Proteome of small extracellular vesicles isolated from human blood plasma [1-184 of 738]

Small extracellular vesicles were isolated from blood plasma collected in a study of people with metastatic solid tumours (lung, breast, kidney cancer and melanoma), some newly diagnosed with brain metastases, alongside healthy controls. The vesicle protein was digested by the SP3 bead-based protocol and analysed by label-free mass spectrometry. Plasma vesicle preparations commonly carry abundant plasma proteins bound to or co-isolated with the vesicles, as well as platelet-derived material released during blood collection.

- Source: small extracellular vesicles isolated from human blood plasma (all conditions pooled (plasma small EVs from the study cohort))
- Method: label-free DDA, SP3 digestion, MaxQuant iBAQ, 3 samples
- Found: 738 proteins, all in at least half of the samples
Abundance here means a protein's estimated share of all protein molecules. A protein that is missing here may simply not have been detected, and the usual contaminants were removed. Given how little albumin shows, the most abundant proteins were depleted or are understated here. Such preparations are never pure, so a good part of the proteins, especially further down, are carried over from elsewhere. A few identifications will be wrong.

Immunoglobulin heavy constant mu (IGHM): 110000 ppm, usual location: secreted and cell membrane; Ficolin-3 (FCN3): 69000 ppm, usual location: secreted; Albumin (ALB): 69000 ppm, usual location: secreted; Alpha-2-macroglobulin (A2M): 64000 ppm, usual location: secreted; Immunoglobulin lambda constant 2 (IGLC2/IGLC3): 57000 ppm, usual location: secreted and cell membrane; Immunoglobulin kappa light chain (P0DOX7): 43000 ppm, usual location: secreted and cell membrane; Immunoglobulin gamma-1 heavy chain (IGHG1): 35000 ppm, usual location: secreted and cell membrane; Platelet factor 4 (PF4): 34000 ppm, usual location: secreted; Fibrinogen beta chain (FGB): 22000 ppm, usual location: secreted; Fibrinogen gamma chain (FGG): 21000 ppm, usual location: secreted; Fibrinogen alpha chain (FGA): 21000 ppm, usual location: secreted; Actin, cytoplasmic 2 (ACTG1): 18000 ppm, usual location: cytoplasm and cytoskeleton; Apolipoprotein A-I (APOA1): 17000 ppm, usual location: secreted; Immunoglobulin heavy constant alpha 1 (IGHA1): 15000 ppm, usual location: secreted and cell membrane; Immunoglobulin kappa constant (IGKC): 15000 ppm, usual location: secreted and cell membrane; Immunoglobulin kappa variable 3-20 (IGKV3-20): 14000 ppm, usual location: secreted and cell membrane; Immunoglobulin J chain (JCHAIN): 14000 ppm, usual location: secreted; Haptoglobin (HP): 14000 ppm, usual location: secreted; Immunoglobulin kappa variable 3-11 (IGKV3-11/IGKV3D-11): 9600 ppm, usual location: secreted and cell membrane; Hemoglobin subunit alpha (HBA1): 9600 ppm; Complement C3 (C3): 9200 ppm, usual location: secreted and cell surface; Immunoglobulin kappa variable 4-1 (IGKV4-1): 9000 ppm, usual location: secreted and cell membrane; Immunoglobulin heavy variable 3-7 (IGHV3-7): 8800 ppm, usual location: secreted and cell membrane; Complement C1q subcomponent subunit B (C1QB): 8600 ppm, usual location: secreted and cell surface.
Immunoglobulin kappa variable 3-15 (IGKV3-15): 7500 ppm, usual location: secreted and cell membrane; Complement C1q subcomponent subunit C (C1QC): 7300 ppm, usual location: secreted and cell surface; Hemoglobin subunit beta (HBB): 7200 ppm; CD9 antigen (CD9): 6500 ppm, usual location: cell membrane and membrane; Immunoglobulin heavy constant gamma 2 (IGHG2): 6500 ppm, usual location: secreted and cell membrane; Immunoglobulin kappa variable 2-30 (IGKV2-30): 6000 ppm, usual location: secreted and cell membrane; C4b-binding protein alpha chain (C4BPA): 5800 ppm, usual location: secreted; Immunoglobulin heavy variable 3-33 (IGHV3-33): 5600 ppm, usual location: secreted and cell membrane; Complement C4-B (C4B): 5500 ppm, usual location: secreted and synapse; CD5 antigen-like (CD5L): 5200 ppm, usual location: secreted and cytoplasm; Serotransferrin (TF): 5100 ppm, usual location: secreted; Immunoglobulin lambda variable 2-8 (IGLV2-8): 5100 ppm, usual location: secreted and cell membrane; Alpha-1-antitrypsin (SERPINA1): 5000 ppm, usual location: secreted and endoplasmic reticulum; Immunoglobulin heavy constant gamma 3 (IGHG3): 4500 ppm, usual location: secreted and cell membrane; Complement C1q subcomponent subunit A (C1QA): 4100 ppm, usual location: secreted and cell surface; Immunoglobulin heavy variable 3-72 (IGHV3-72): 4000 ppm, usual location: secreted and cell membrane; Ras-related protein Rap-1b (RAP1B/RAP1BL): 3700 ppm, usual location: cell membrane and cytoplasm; Immunoglobulin lambda variable 1-51 (IGLV1-51): 3500 ppm, usual location: secreted and cell membrane; Integrin alpha-IIb (ITGA2B): 3400 ppm, usual location: membrane; Immunoglobulin lambda variable 8-61 (IGLV8-61): 3400 ppm, usual location: secreted and cell membrane; Integrin beta-3 (ITGB3): 3400 ppm, usual location: cell membrane and cell projection; Immunoglobulin kappa variable 2-24 (IGKV2-24/IGKV2D-24): 3300 ppm, usual location: secreted and cell membrane; Immunoglobulin lambda variable 1-47 (IGLV1-47): 3200 ppm, usual location: secreted and cell membrane; 14-3-3 protein zeta/delta (YWHAZ): 3200 ppm, usual location: cytoplasm and melanosome.
Immunoglobulin lambda-1 light chain (IGLL5/IGLC1): 2800 ppm, usual location: secreted and cell membrane; Stomatin (STOM): 2800 ppm, usual location: cell membrane and cytoplasm; Thymosin beta-4 (TMSB4X): 2500 ppm, usual location: cytoplasm and cytoskeleton; Immunoglobulin heavy variable 5-51 (IGHV5-51): 2400 ppm, usual location: secreted and cell membrane; Immunoglobulin kappa variable 1D-39 (IGKV1D-39/IGKV1-39): 2400 ppm, usual location: secreted and cell membrane; Apolipoprotein C-I (APOC1): 2400 ppm, usual location: secreted; Platelet glycoprotein Ib beta chain (GP1BB): 2400 ppm, usual location: membrane; Transthyretin (TTR): 2400 ppm, usual location: secreted and cytoplasm; Immunoglobulin lambda variable 7-43 (IGLV7-43): 2300 ppm, usual location: secreted and cell membrane; Clusterin (CLU): 2300 ppm, usual location: secreted and cytoplasm; Galectin-3-binding protein (LGALS3BP): 2200 ppm, usual location: secreted and extracellular space; Immunoglobulin lambda variable 3-25 (IGLV3-25): 2100 ppm, usual location: secreted and cell membrane; Ceruloplasmin (CP): 2100 ppm, usual location: secreted; Immunoglobulin heavy variable 6-1 (IGHV6-1): 2100 ppm, usual location: secreted and cell membrane; Immunoglobulin kappa variable 2-28 (IGKV2-28/IGKV2D-28): 2000 ppm, usual location: secreted and cell membrane; Haptoglobin-related protein (HPR): 2000 ppm, usual location: secreted; Immunoglobulin kappa variable 1-17 (IGKV1-17): 2000 ppm, usual location: secreted and cell membrane; Profilin-1 (PFN1): 2000 ppm, usual location: cytoplasm and cytoskeleton; Apolipoprotein L1 (APOL1): 1900 ppm, usual location: secreted; Serum amyloid P-component (APCS): 1900 ppm, usual location: secreted; Peptidyl-prolyl cis-trans isomerase A (PPIA): 1900 ppm, usual location: cytoplasm and secreted; Talin-1 (TLN1): 1900 ppm, usual location: cell projection and ruffle membrane; Platelet basic protein (PPBP): 1800 ppm, usual location: secreted; Tropomyosin alpha-4 chain (TPM4): 1700 ppm, usual location: cytoplasm and cytoskeleton.
Immunoglobulin lambda variable 3-10 (IGLV3-10): 1700 ppm, usual location: secreted and cell membrane; Immunoglobulin heavy variable 4-34 (IGHV4-34): 1700 ppm, usual location: secreted and cell membrane; Fermitin family homolog 3 (FERMT3): 1600 ppm, usual location: cell projection and podosome; Fibronectin (FN1): 1600 ppm, usual location: secreted and extracellular space; Alpha-1-antichymotrypsin (SERPINA3): 1500 ppm, usual location: secreted; Immunoglobulin lambda variable 2-11 (IGLV2-11): 1500 ppm, usual location: secreted and cell membrane; Integrin alpha-6 (ITGA6): 1500 ppm, usual location: cell membrane; Platelet glycoprotein 4 (CD36): 1400 ppm, usual location: cell membrane and membrane raft; Ras suppressor protein 1 (RSU1): 1400 ppm; Filamin-A (FLNA): 1300 ppm, usual location: cytoplasm and cell cortex; Immunoglobulin lambda variable 2-18 (IGLV2-18): 1300 ppm, usual location: secreted and cell membrane; Tubulin beta-1 chain (TUBB1): 1300 ppm, usual location: cytoplasm and cytoskeleton; High affinity immunoglobulin epsilon receptor subunit gamma (FCER1G): 1300 ppm, usual location: cell membrane; Immunoglobulin heavy constant gamma 4 (IGHG4): 1300 ppm, usual location: secreted and cell membrane; Vitamin K-dependent protein S (PROS1): 1300 ppm, usual location: secreted; Immunoglobulin kappa variable 1-5 (IGKV1-5): 1300 ppm, usual location: secreted and cell membrane; Pleckstrin (PLEK): 1300 ppm; Cofilin-1 (CFL1): 1300 ppm, usual location: nucleus and cytoplasm; Immunoglobulin heavy variable 3-74 (IGHV3-74): 1200 ppm, usual location: secreted and cell membrane; Beta-parvin (PARVB): 1200 ppm, usual location: cell junction and focal adhesion; Immunoglobulin lambda variable 1-40 (IGLV1-40): 1200 ppm, usual location: secreted and cell membrane; Alpha-1-acid glycoprotein 1 (ORM1): 1200 ppm, usual location: secreted; Integrin beta-1 (ITGB1): 1200 ppm, usual location: cell membrane and cell projection; Immunoglobulin kappa variable 1-27 (IGKV1-27): 1200 ppm, usual location: secreted and cell membrane.
Complement C1r subcomponent (C1R): 1200 ppm, usual location: secreted and cell surface; Immunoglobulin alpha-2 heavy chain (P0DOX2): 1200 ppm, usual location: secreted and cell membrane; Scaffold protein ILK (ILK): 1100 ppm, usual location: cell junction and focal adhesion; Gelsolin (GSN): 1100 ppm, usual location: cytoplasm and cytoskeleton; Glyceraldehyde-3-phosphate dehydrogenase (GAPDH): 1100 ppm, usual location: cytoplasm and cytosol; Beta-2-microglobulin (B2M): 1100 ppm, usual location: secreted and cell surface; Tubulin alpha-4A chain (TUBA4A): 1100 ppm, usual location: cytoplasm and cytoskeleton; Immunoglobulin lambda variable 4-69 (IGLV4-69): 1000 ppm, usual location: secreted and cell membrane; Immunoglobulin heavy variable 3-15 (IGHV3-15): 1000 ppm, usual location: secreted and cell membrane; Immunoglobulin lambda variable 3-19 (IGLV3-19): 1000 ppm, usual location: secreted and cell membrane; Transgelin-2 (TAGLN2): 980 ppm; Immunoglobulin lambda variable 3-9 (IGLV3-9): 960 ppm, usual location: secreted and cell membrane; HLA class I histocompatibility antigen, A alpha chain (HLA-A): 950 ppm, usual location: cell membrane and endoplasmic reticulum; Beta-2-glycoprotein 1 (APOH): 920 ppm, usual location: secreted; Apolipoprotein E (APOE): 910 ppm, usual location: secreted and extracellular space; Platelet glycoprotein IX (GP9): 870 ppm, usual location: membrane; Immunoglobulin heavy variable 1-2 (IGHV1-2): 870 ppm, usual location: secreted and cell membrane; Immunoglobulin heavy variable 3-30-5 (IGHV3-30-5/IGHV3-30): 850 ppm, usual location: secreted and cell membrane; Transitional endoplasmic reticulum ATPase (VCP): 820 ppm, usual location: cytoplasm and cytosol; Adenylyl cyclase-associated protein 1 (CAP1): 810 ppm, usual location: cell membrane; Hemopexin (HPX): 800 ppm, usual location: secreted; Immunoglobulin lambda variable 9-49 (IGLV9-49): 790 ppm, usual location: secreted and cell membrane; Microtubule-associated protein RP/EB family member 1 (MAPRE1): 760 ppm, usual location: cytoplasm and cytoskeleton; Vinculin (VCL): 750 ppm, usual location: cell membrane and cell junction.
Ras-related C3 botulinum toxin substrate 1 (RAC1): 740 ppm, usual location: cell membrane and melanosome; C4b-binding protein beta chain (C4BPB): 720 ppm, usual location: secreted; Immunoglobulin kappa variable 1-16 (IGKV1-16): 700 ppm, usual location: secreted and cell membrane; Immunoglobulin heavy variable 4-4 (IGHV4-4): 680 ppm, usual location: secreted and cell membrane; Inter-alpha-trypsin inhibitor heavy chain H2 (ITIH2): 660 ppm, usual location: secreted; Caveolae-associated protein 2 (CAVIN2): 640 ppm, usual location: cytoplasm and cytosol; HLA class I histocompatibility antigen, B alpha chain (HLA-B): 630 ppm, usual location: cell membrane and endoplasmic reticulum; Solute carrier family 2, facilitated glucose transporter member 3 (SLC2A3/SLC2A14): 630 ppm, usual location: cell membrane and perikaryon; Coagulation factor XIII A chain (F13A1): 620 ppm, usual location: cytoplasm and secreted; Pyruvate kinase PKM (PKM): 620 ppm, usual location: cytoplasm and nucleus; Transferrin receptor protein 1 (TFRC): 620 ppm, usual location: cell membrane and melanosome; Complement C5 (C5): 610 ppm, usual location: secreted and target cell membrane; Apolipoprotein B-100 (APOB): 600 ppm, usual location: cytoplasm and secreted; Apolipoprotein D (APOD): 590 ppm, usual location: secreted; Vitamin D-binding protein (GC): 580 ppm, usual location: secreted; Inter-alpha-trypsin inhibitor heavy chain H4 (ITIH4): 570 ppm, usual location: secreted; Immunoglobulin heavy variable 1-69D (IGHV1-69D): 560 ppm, usual location: secreted and cell membrane; Apolipoprotein A-IV (APOA4): 560 ppm, usual location: secreted; Alpha-2-HS-glycoprotein (AHSG): 550 ppm, usual location: secreted; Immunoglobulin kappa variable 1-33 (IGKV1-33/IGKV1D-33): 540 ppm, usual location: secreted and cell membrane; Plasminogen (PLG): 540 ppm, usual location: secreted; Antithrombin-III (SERPINC1): 530 ppm, usual location: secreted and extracellular space; Myosin light polypeptide 6 (MYL6): 520 ppm; Apolipoprotein C-III (APOC3): 520 ppm, usual location: secreted.
Complement factor H (CFH): 520 ppm, usual location: secreted; Fructose-bisphosphate aldolase A (ALDOA): 510 ppm, usual location: cytoplasm and myofibril; Inter-alpha-trypsin inhibitor heavy chain H1 (ITIH1): 490 ppm, usual location: secreted; Protein S100-A9 (S100A9): 490 ppm, usual location: secreted and cytoplasm; Proto-oncogene tyrosine-protein kinase Src (SRC): 480 ppm, usual location: cell membrane and mitochondrion; Alpha-1B-glycoprotein (A1BG): 470 ppm, usual location: secreted; Immunoglobulin heavy variable 1-18 (IGHV1-18): 470 ppm, usual location: secreted and cell membrane; Alpha-1-acid glycoprotein 2 (ORM2): 470 ppm, usual location: secreted; Myosin-9 (MYH9): 460 ppm, usual location: cytoplasm and cytoskeleton; Immunoglobulin heavy variable 4-28 (IGHV4-28): 460 ppm, usual location: secreted and cell membrane; ADP-ribosylation factor 3 (ARF3/ARF1): 450 ppm, usual location: Golgi and cytoplasm; Moesin (MSN): 440 ppm, usual location: cell membrane and cytoplasm; Ficolin-2 (FCN2): 430 ppm, usual location: secreted; Thrombospondin-1 (THBS1): 430 ppm, usual location: secreted and cell surface; Tubulin beta chain (TUBB): 430 ppm, usual location: cytoplasm and cytoskeleton; Guanine nucleotide-binding protein G(i) subunit alpha-2 (GNAI2): 420 ppm, usual location: cytoplasm and cytoskeleton; Catalase (CAT): 420 ppm, usual location: peroxisome; Immunoglobulin heavy variable 1-46 (IGHV1-46): 420 ppm, usual location: secreted and cell membrane; Histone H4 (H4C1): 410 ppm, usual location: nucleus and chromosome; Megakaryocyte and platelet inhibitory receptor G6b (MPIG6B): 410 ppm, usual location: endoplasmic reticulum and Golgi; Immunoglobulin kappa variable 1-8 (IGKV1-8/IGKV1-9): 410 ppm, usual location: secreted and cell membrane; SH3 domain-binding glutamic acid-rich-like protein 3 (SH3BGRL3): 410 ppm, usual location: cytoplasm and cytosol; Immunoglobulin heavy variable 3-64D (IGHV3-64D): 400 ppm, usual location: secreted and cell membrane; Immunoglobulin heavy variable 3-9 (IGHV3-9): 390 ppm, usual location: secreted and cell membrane.
Immunoglobulin heavy variable 3-49 (IGHV3-49): 390 ppm, usual location: secreted and cell membrane; Histidine-rich glycoprotein (HRG): 380 ppm, usual location: secreted; Immunoglobulin lambda variable 5-45 (IGLV5-45): 370 ppm, usual location: secreted and cell membrane; Platelet glycoprotein Ib alpha chain (GP1BA): 370 ppm, usual location: membrane; Intercellular adhesion molecule 2 (ICAM2): 370 ppm, usual location: membrane and cell projection; WD repeat-containing protein 1 (WDR1): 370 ppm, usual location: cytoplasm and cytoskeleton; LIM and senescent cell antigen-like-containing domain protein 1 (LIMS1): 370 ppm, usual location: cell junction and focal adhesion; Immunoglobulin lambda variable 4-60 (IGLV4-60): 370 ppm, usual location: secreted and cell membrane; Guanine nucleotide-binding protein G(I)/G(S)/G(T) subunit beta-1 (GNB1): 360 ppm; Alpha-enolase (ENO1): 350 ppm, usual location: cytoplasm and cell membrane; Disintegrin and metalloproteinase domain-containing protein 10 (ADAM10): 350 ppm, usual location: cell membrane and Golgi; Heat shock cognate 71 kDa protein (HSPA8): 350 ppm, usual location: cytoplasm and melanosome; Vitronectin (VTN): 340 ppm, usual location: secreted and extracellular space; Barrier-to-autointegration factor (BANF1): 340 ppm, usual location: nucleus and chromosome; L-lactate dehydrogenase B chain (LDHB): 340 ppm, usual location: cytoplasm and mitochondrion; Complement factor B (CFB): 340 ppm, usual location: secreted and cell surface.

Immunoglobulin M, ficolin-3, alpha-2-macroglobulin and the C1q subunits rank high, which fits a protein corona and co-isolated immune complexes rather than vesicle cargo alone. Platelet proteins such as platelet factor 4, integrin alpha-IIb and beta-3 and Rap-1b are prominent, and the vesicle tetraspanin CD9 and stomatin are also detected. Albumin, fibrinogen and haemoglobin show that soluble plasma proteins and some red-cell material are carried into the preparation.